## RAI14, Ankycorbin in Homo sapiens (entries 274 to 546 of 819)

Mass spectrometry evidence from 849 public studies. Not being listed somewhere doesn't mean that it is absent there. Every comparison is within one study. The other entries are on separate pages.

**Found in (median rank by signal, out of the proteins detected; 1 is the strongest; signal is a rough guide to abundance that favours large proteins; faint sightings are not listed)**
* kidney  #1600 of 3900 (5 studies, 530 to 1800)
* SK-N-SH cells (Homo sapiens with West Nile virus)  #1500 of 3200 (1 study)
* SK-N-SH cells (Homo sapiens with Japanese encephalitis virus)  #1500 of 3200 (1 study)
* RH36 cells  #1700 of 4300 (1 study)
* IGROV1 cells  #1900 of 5200 (1 study)
* Huh7 cells (Homo sapiens with MERS coronavirus)  #2100 of 6900 (1 study)
* ovarian tumor  #2200 of 7300 (3 studies, 2200 to 5000)
* NALM-6 cells  #2300 of 8100 (1 study)
* metastatic tumor  #1200 of 2100 (1 study)
* cortical organoids  #2000 of 5500 (2 studies, 1900 to 2000)
* pancreatic stellate cells  #1400 of 2600 (2 studies, 520 to 2200)
* TT cells  #2400 of 8100 (1 study)
* OMM2.3 cells  #1500 of 3300 (1 study)
* Ishikawa cells  #1900 of 5400 (2 studies, 1700 to 2200)
* Calu-3 cells  #2300 of 7400 (2 studies, 1400 to 3200)
* BeWo b30 cells  #1700 of 4000 (1 study)
* RD cells  #2300 of 7700 (2 studies, 1900 to 2800)
* UPMD2 cells  #1500 of 3200 (1 study)
* SK-N-SH cells  #1500 of 3300 (1 study)
* A549-ACE2 cells (Homo sapiens with Severe acute respiratory syndrome-related coronavirus)  #2000 of 5700 (1 study)
* DU145 cells  #2100 of 6200 (2 studies, 1800 to 2400)
* H9 embryonic stem cells  #1800 of 4600 (1 study)
* A549-ACE2 cells (Homo sapiens with Severe acute respiratory syndrome coronavirus 2)  #2000 of 5700 (3 studies, 800 to 2500)
* HK-2 cells  #1800 of 4600 (2 studies, 1400 to 2300)
* breast  #2100 of 5900 (1 study)
* MCF10A cells  #2300 of 7200 (5 studies, 1700 to 3300)
* A549-ACE2 cells  #2100 of 5700 (3 studies, 1000 to 2500)
* head and neck squamous cell carcinoma tumor  #2600 of 9200 (1 study)
* myotubes  #1400 of 2500 (3 studies, 830 to 1500)
* liver spheroids  #2100 of 5900 (1 study)
* hepatocytes  #2000 of 5200 (2 studies, 1900 to 2100)
* lung  #1600 of 3400 (7 studies, 1100 to 2400)
* NIH:OVCAR-3 cells  #2000 of 4900 (1 study)
* PC-3 cells  #2100 of 5800 (10 studies, middle half 1600 to 2500)
* IMR-90 cells  #2400 of 7500 (1 study)
* RT-112 cells  #1400 of 2600 (1 study)
* iPSC-derived neurons  #2300 of 6800 (6 studies, 1200 to 3000)
* hCMEC/D3 cells  #2100 of 5500 (2 studies, 830 to 3400)
* 451Lu cells  #1800 of 4000 (1 study)
* RMG-1 cells  #1400 of 2500 (1 study)
* RERF-LC-KJ cells  #1600 of 3300 (1 study)
* granulosa cells  #1900 of 4600 (3 studies, 1700 to 2500)
* U2OS cells  #2200 of 5900 (16 studies, middle half 1600 to 2800)
* alveolar type 2 epithelial cells  #1500 of 2600 (1 study)
* iris  #1500 of 2800 (1 study)
* prostate tumor orthograft (Homo sapiens with Mus musculus)  #1600 of 3000 (1 study)
* Huh7 cells  #2500 of 7400 (9 studies, middle half 1800 to 3200)
* Caco-2 cells (Homo sapiens with Severe acute respiratory syndrome coronavirus 2)  #2100 of 5200 (3 studies, 1700 to 2500)
* urothelial tumor cells  #1800 of 3700 (1 study)
* lung tumor  #2000 of 4700 (5 studies, 1500 to 3700)
* pancreatic tumor epithelium  #1600 of 3200 (1 study)
* NB1 cells  #2700 of 8300 (2 studies, 1300 to 4000)
* kidney tubules  #2100 of 5000 (1 study)
* HEK293 cells  #2400 of 7000 (34 studies, middle half 1400 to 3200)
* cardiac microtissue  #1700 of 3300 (1 study)
* HCT116 cells  #2400 of 6700 (18 studies, middle half 1600 to 3000)
* NCI-H292 cells  #2300 of 6000 (1 study)
* DAOY cells  #2300 of 5900 (2 studies, 2000 to 2500)
* NCI-H2030 cells  #2200 of 5600 (2 studies, 810 to 3600)
* colon cancer cells  #2300 of 6100 (1 study)
* melanoma  #2500 of 7400 (2 studies, 2300 to 2800)
* pancreatic duct-like organoids  #2100 of 5200 (2 studies, 1400 to 2900)
* breast cell lines  #1400 of 2300 (1 study)
* NCI-H1975 cells  #2600 of 7900 (1 study)
* keratinocytes  #1900 of 4200 (3 studies, 1800 to 2100)
* Ewing sarcoma cells  #2600 of 7300 (1 study)
* AC16 cells  #2400 of 6500 (2 studies, 2400 to 2500)
* 143B cells  #2000 of 4500 (1 study)
* HBEC3-KT cells  #2100 of 4600 (1 study)
* craniopharyngioma  #1800 of 3600 (1 study)
* HAP1 cells  #2600 of 7100 (10 studies, middle half 1200 to 3100)
* liver  #2100 of 4900 (11 studies, middle half 1600 to 2500)
* KM12L4a cells  #2300 of 5600 (1 study)
* NCI-H838 cells  #1700 of 3100 (1 study)
* iPS cells  #1800 of 3400 (5 studies, 990 to 2800)
* cerebral organoids  #2300 of 5700 (8 studies, middle half 1800 to 2700)
* VCaP cells  #2600 of 7100 (1 study)
* HepG2 cells  #2600 of 7200 (15 studies, middle half 2300 to 3700)
* HMEC-1 cells  #1800 of 3300 (1 study)
* LPS141 cells  #2600 of 6600 (1 study)
* SCC13 cells  #2100 of 4400 (1 study)
* SH-SY5Y cells  #2800 of 8000 (10 studies, middle half 1800 to 3500)
* amniotic fluid cells  #1600 of 2700 (1 study)
* THP-1 cells  #2300 of 5100 (4 studies, 270 to 4000)
* BLM cells  #2800 of 7700 (1 study)
* Huh1 cells  #2500 of 5900 (2 studies, 1500 to 3400)
* Hs 766T cells  #1700 of 2700 (1 study)
* adrenal gland  #2700 of 6900 (2 studies, 2300 to 3100)
* brown adipocytes  #1800 of 3100 (1 study)
* ACHN cells  #1900 of 3400 (1 study)
* HaCaT cells (Homo sapiens with Human alphaherpesvirus 1)  #2500 of 5800 (1 study)
* HaCaT cells  #3000 of 8400 (3 studies, 2600 to 4400)
* A375 cells  #2600 of 6100 (11 studies, middle half 1600 to 3300)
* OVSAHO cells  #2300 of 5000 (1 study)
* KMS-34 cells  #2300 of 4700 (1 study)
* stem cell-derived cardiomyocyte aggregates  #2100 of 4000 (1 study)
* BxPC-3 cells  #1900 of 3300 (3 studies, 1600 to 2000)
* colon submucosa/wall  #1800 of 3000 (1 study)
* ACH-3P cells  #1700 of 2600 (1 study)
* CaOV3 cells  #2400 of 5000 (1 study)
* frontal lobe  #1800 of 2900 (1 study)
* pluripotent stem cell-derived neurons  #2200 of 4100 (1 study)
* 2-cell embryo  #2700 of 6100 (1 study)
* SW480 cells  #2900 of 7400 (4 studies, 870 to 4900)
* Expi293F cells  #2000 of 3400 (1 study)
* Caki-1 cells  #1800 of 2800 (2 studies, 1500 to 2100)
* pancreatic stroma  #2500 of 5300 (1 study)
* neural stem cell spheroids  #1800 of 2600 (1 study)
* ES-2 cells  #2400 of 4800 (1 study)
* RKO cells  #2800 of 6500 (6 studies, 1200 to 3400)
* kidney organoids  #2200 of 3800 (2 studies, 2000 to 2300)
* iPSC-derived dopaminergic neurons  #3300 of 8800 (1 study)
* THP-1 macrophages  #2600 of 5500 (4 studies, 1100 to 3700)
* 22Rv1 cells  #2700 of 6000 (4 studies, 1100 to 4100)
* femoral artery  #2100 of 3600 (1 study)
* LNCaP cells  #2800 of 6100 (6 studies, 1400 to 4400)
* anterior lens capsule  #2600 of 5500 (1 study)
* cardiac organoids  #2600 of 5200 (2 studies, 2400 to 2700)
* pancreatic cancer cell lines  #2100 of 3500 (1 study)
* LS180 cells  #3700 of 11000 (1 study)
* HEK293A cells  #2400 of 4400 (1 study)
* LS1034 cells  #3200 of 7900 (1 study)
* gastric cancer cell lines  #3100 of 7500 (1 study)
* HT-29 cells  #3300 of 8300 (4 studies, 1300 to 6000)
* T47D cells  #2700 of 5600 (5 studies, 1300 to 3800)
* iPSC-derived midbrain progenitor cells  #3000 of 6700 (1 study)
* colon organoids  #3000 of 6800 (1 study)
* MM.1S cells  #3000 of 6900 (4 studies, 1700 to 4300)
* UPMM3 cells  #2100 of 3200 (1 study)
* neural progenitor cells  #3100 of 7300 (3 studies, 2700 to 3500)
* BT-474 cells  #2800 of 5800 (4 studies, 2100 to 4100)
* EGI-1 cells  #2800 of 5800 (1 study)
* COR-L24 cells  #3400 of 8500 (1 study)
* cultured adipocytes  #2900 of 6000 (1 study)
* MelJuSo cells  #3000 of 6700 (1 study)
* HEK293T cells  #3000 of 6300 (29 studies, middle half 1800 to 3200)
* BT40 cells  #2500 of 4600 (1 study)
* QH cells  #2200 of 3500 (1 study)
* right atrium  #2800 of 5200 (2 studies, 2600 to 3000)
* MO3.13 cells  #2200 of 3200 (1 study)
* breast tumor  #2700 of 4900 (1 study)
* OMM2.5 cells  #2200 of 3400 (1 study)
* pancreas  #3100 of 6300 (2 studies, 2100 to 4000)
* pancreatic islets  #3000 of 5800 (2 studies, 1600 to 4300)
* SK-MEL-2 cells  #3500 of 8000 (1 study)
* MCF7 cells  #3400 of 7800 (10 studies, middle half 2900 to 4100)
* OE33 cells  #2900 of 5500 (1 study)
* EBC-1 cells  #2800 of 5000 (2 studies, 1800 to 3700)
* VL-17A cells  #3100 of 6100 (1 study)
* ECRF24 cells  #2300 of 3300 (1 study)
* colon mucosa  #2800 of 4900 (1 study)
* medulloblastoma  #3500 of 7700 (2 studies, 2400 to 4500)
* nasal epithelium ALI culture (Homo sapiens with Severe acute respiratory syndrome coronavirus 2)  #2600 of 4300 (1 study)
* HEK293T cells (Homo sapiens with Severe acute respiratory syndrome coronavirus 2)  #2900 of 5200 (1 study)
* differentiated neural progenitor cells  #3100 of 5900 (1 study)
* prostate cancer organoids  #3400 of 7100 (1 study)
* liver metastasis  #3400 of 7000 (1 study)
* iPSC-derived macrophages  #3900 of 9100 (1 study)
* esophagus  #3100 of 5800 (3 studies, 2000 to 3700)
* nasal epithelium ALI culture  #2700 of 4300 (1 study)
* NT2-D1 cells  #2900 of 5000 (1 study)
* thyroid gland  #2600 of 4100 (2 studies, 2400 to 2900)
* urinary bladder  #2800 of 4600 (1 study)
* H460 cells  #3400 of 6500 (1 study)
* A375R cells  #3100 of 5600 (1 study)
* left atrium  #3000 of 5300 (1 study)
* cultured cancer cells  #3800 of 8300 (1 study)
* iPSC-derived cardiomyocyte differentiation culture  #2800 of 4400 (1 study)
* primary hepatocytes  #3100 of 5400 (2 studies, 2500 to 3700)
* UM-UC-3 cells  #3000 of 5200 (1 study)
* SEM cells  #3800 of 8100 (1 study)
* skin tumor  #3400 of 6500 (1 study)
* SK-BR-3 cells  #3200 of 5700 (2 studies, 2500 to 3900)
* MFM223 and MDA-MB-231 cells  #3600 of 6900 (1 study)
* brain  #3100 of 5100 (1 study)
* hippocampal graft (Homo sapiens with Mus musculus)  #3800 of 7600 (1 study)
* hESC-derived organoids  #3700 of 7200 (1 study)
* colorectal tumor  #3900 of 8000 (2 studies, 3800 to 4100)
* double-positive cells  #3300 of 5800 (1 study)
* telencephalic organoids  #3400 of 5900 (1 study)
* left ventricle  #3100 of 5000 (2 studies, 2600 to 3600)
* intracellular in epithelial cells (Pseudomonas aeruginosa with Homo sapiens)  #2900 of 4200 (1 study)
* exocrine pancreas parenchyma  #3400 of 5900 (1 study)
* limbal epithelial stem cells  #2900 of 4100 (1 study)
* K562 cells  #3800 of 7300 (11 studies, middle half 3300 to 4600)
* H1299 cells  #3900 of 7300 (3 studies, 2400 to 4000)
* H441 cells  #4000 of 7600 (3 studies, 570 to 4300)
* OECM-1 cells  #3700 of 6700 (1 study)
* articular chondrocytes  #3900 of 7200 (1 study)
* exocrine pancreas  #3500 of 5800 (2 studies, 3000 to 3900)
* stem cell-derived islets  #3200 of 4700 (1 study)
* Kasumi-1 cells  #3100 of 4500 (1 study)
* DLD-1 cells  #4100 of 7800 (4 studies, 1700 to 4500)
* trophectoderm-like cells  #4300 of 8600 (1 study)
* skin organoid epidermis  #3900 of 7100 (1 study)
* induced hepatocytes  #3700 of 5900 (1 study)
* neurons  #3600 of 5800 (1 study)
* prostate cancer cells  #4700 of 9600 (1 study)
* HPAF-II cells  #3400 of 4900 (1 study)
* KM12 cells  #4000 of 6700 (1 study)
* OV231 cells  #4200 of 7200 (1 study)
* skin  #3600 of 5200 (3 studies, 550 to 3700)
* medulloblastoma tumor  #4600 of 8300 (1 study)
* OV81.2 cells  #4400 of 7200 (1 study)
* SET-2 cells  #4000 of 5900 (1 study)
* transplanted colon organoids  #4300 of 6700 (1 study)
* QBI-293 cells  #4400 of 7000 (1 study)
* PEO1 cells  #4200 of 6300 (1 study)
* microglia  #4500 of 7200 (1 study)
* NCI-H929 cells  #5000 of 8500 (1 study)
* CD34+ hematopoietic stem/progenitor cells  #4600 of 7000 (1 study)
* prefrontal cortex  #5100 of 8500 (1 study)
* JJN-3 cells  #5200 of 8400 (1 study)
* NCI-H660 cells  #5600 of 9500 (1 study)
* Ramos cells  #4800 of 6800 (1 study)
* A2780 cells  #5000 of 7300 (1 study)
* Merkel cell carcinoma xenograft tumor (Homo sapiens with Mus musculus)  #6200 of 11000 (1 study)

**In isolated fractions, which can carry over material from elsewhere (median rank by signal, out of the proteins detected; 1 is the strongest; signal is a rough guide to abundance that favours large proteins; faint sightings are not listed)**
* MDA-MB-231 cells, mitochondria  #40 of 2100 (1 study)
* lung fibroblasts, extracellular matrix  #68 of 850 (1 study)
* skin fibroblasts, extracellular vesicles  #78 of 520 (1 study)
* iPSC-derived cardiac fibroblast matrix, decellularized extracellular matrix  #280 of 5700 (1 study)
* fibroblasts, nucleus (Homo sapiens with Murine respirovirus)  #320 of 6600 (1 study)
* RPE-1 cells, cell-derived extracellular matrix  #140 of 1200 (1 study)
* fibroblasts, nucleus  #320 of 6600 (1 study)
* fibroblasts, organelles (Homo sapiens with Murine respirovirus)  #330 of 6700 (1 study)
* fibroblasts, organelles  #380 of 6700 (1 study)
* T24 cells, extracellular matrix  #140 of 880 (1 study)
* foreskin fibroblasts, nucleus  #380 of 4500 (1 study)
* RPE1 cells, chromatin  #420 of 4600 (1 study)
* U2OS cells, mitochondria  #320 of 2100 (1 study)
* HAP1 cells, nucleus  #360 of 2400 (1 study)
* glioblastoma cells, mitochondria-associated membranes  #650 of 7500 (1 study)
* trophectoderm stem cells, extracellular vesicles  #390 of 2300 (1 study)
* Huh7 cells, nucleus  #530 of 4200 (1 study)
* keratinocytes, integrin adhesion complexes  #320 of 1500 (1 study)
* dermal fibroblasts, extracellular matrix  #330 of 1400 (1 study)
* trophectoderm stem cells, cell surface  #280 of 1000 (1 study)
* engineered vascular tissue, ECM-enriched extract (guanidine)  #870 of 7800 (1 study)
* bronchial epithelial cells, mucus  #720 of 4000 (1 study)
* A549 cells, early endosomes (Homo sapiens with Influenza A virus)  #990 of 7400 (1 study)
* nasal epithelial cells, mucus  #730 of 4000 (1 study)
* iPSC-derived astrocytes, extracellular vesicles (Homo sapiens with JC polyomavirus)  #700 of 3600 (1 study)
* iPSC-derived astrocytes, extracellular vesicles  #760 of 3600 (1 study)
* trophectoderm stem cells, nanovesicles  #580 of 2100 (1 study)
* ARPE-19 cells, early endosomes  #650 of 2600 (1 study)
* fibroblasts, mitochondria  #640 of 2300 (1 study)
* iPSC-derived astrocytes, culture medium  #760 of 3100 (1 study)
* IMR-90 cells, insoluble fraction  #1200 of 7300 (1 study)
* HEK293 cells, mitochondria  #1100 of 5200 (4 studies, 610 to 2000)
* foreskin fibroblasts, cytoplasm  #1200 of 5900 (1 study)
* HEK293 cells, chromatin  #1000 of 4500 (1 study)
* fibroblasts, cytosol  #1200 of 6100 (1 study)
* HEK293T cells, extracellular vesicles  #1100 of 4200 (1 study)
* fibroblasts, cytosol (Homo sapiens with Murine respirovirus)  #1300 of 5900 (1 study)
* LAPC-4 cells, extracellular vesicles  #1400 of 5600 (1 study)
* cerebral cortex, microvessels  #1600 of 6100 (1 study)
* metastatic melanoma tissue, extracellular vesicles  #1600 of 6000 (1 study)
* engineered vascular tissue, soluble extract  #1900 of 8100 (1 study)

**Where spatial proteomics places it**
* plasma membrane  MRC-5 cells, HFFF2 cells, fibroblasts, HEK293 cells

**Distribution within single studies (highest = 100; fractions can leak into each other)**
* biliary tract cancer cell lines 100, pleura cancer cell lines 63, urinary tract cancer cells 47, thyroid cancer cells 44, down to haematopoietic and lymphoid cancer cell lines 5
* HCC1954 cells 100, BT-549 cells 94, HCC70 cells 70, HCC1187 cells 44, down to MCF7 cells 22
* BT-20 cells 100, HCC1419 cells 96, MDA-MB-157 cells 90, CAL-51 cells 79, down to MCF7 cells 27
* hepatic stellate cells 100, liver sinusoidal endothelial cells 34, hepatocytes 10, Kupffer cells 2
* foreskin fibroblasts 100, embryoid bodies 36, induced pluripotent stem cells 31
* induced pluripotent stem cells 100, RKO cells 48, HT-29 cells 47
* foreskin fibroblasts 100, embryoid bodies 60, embryonic stem cells 48
* foreskin fibroblasts 100, embryoid bodies 60, embryonic stem cells 46
* A-498 cells 100, Caki-2 cells 100, ACHN cells 35, ECRF24 cells 33, down to Caki-1 cells 25
* RPMI-7951 cells 100, SK-MEL-3 cells 91, A375 cells 60, SH-4 cells 54, down to SK-MEL-1 cells 45
* Kasumi-2 cells 100, COG-LL-402h cells 95, SUP-B15 cells 79, RCH-ACV cells 68, down to COG-LL-332h cells 8
* SU.86.86 cells 100, KYSE-270 cells 42, TT cells 29, COR-L24 cells 15
* foreskin fibroblasts 100
* RPE1 cells 100, U2OS cells 45, HCT116 cells 29, HEK293T cells 25